== Pseudomonas putida PP_0215, Response regulator [Q88RB8] ==

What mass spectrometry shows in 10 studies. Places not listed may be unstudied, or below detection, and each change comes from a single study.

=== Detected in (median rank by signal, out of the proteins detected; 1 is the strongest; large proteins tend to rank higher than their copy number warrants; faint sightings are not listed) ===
cultured cells | #1100 of 2000 (9 studies, middle half 1100 to 1300)

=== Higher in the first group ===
Pseudomonas putida KT2440 wild-type strain cultures | acetate vs glucose as carbon source | 1.8x (n=3)
cells of engineered Pseudomonas putida KT2440 strains | evolved strain LSM1 vs parental strain JE3692, both in high sugar mixture medium | 2.4x (n=4)
Pseudomonas putida KT2440 engineered strain 2595 | 24 h vs 8 h in deepwell plates | 2.6x (n=3)
Pseudomonas putida KT2440 engineered strain 2595 | 48 h vs 8 h in deepwell plates | 3.6x (n=3)
Pseudomonas putida KT2440 engineered strain 2595 | 24 h vs 8 h in tubes | 2.8x (n=3)
Pseudomonas putida KT2440 engineered strain 2595 | 48 h vs 8 h in tubes | 3.1x (n=3)
Pseudomonas putida KT2440 CRISPRi strains engineered for isoprenol production | CRISPRi PP_0813+PP_0814+PP_0815 vs control strain | 2.2x (n=3)

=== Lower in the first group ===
engineered Pseudomonas putida KT2440 strain 2162 cells | gacA deletion vs parent strain | 4.3x (n=4)
engineered Pseudomonas putida KT2440 strain grown in M9 minimal medium | L-malate added to D-alanine vs D-alanine alone | 2.5x (n=3)
Pseudomonas putida KT2440 strain HGL0496 cultured in M9 glucose medium | isoprenol vs no isoprenol | 2.6x (n=3)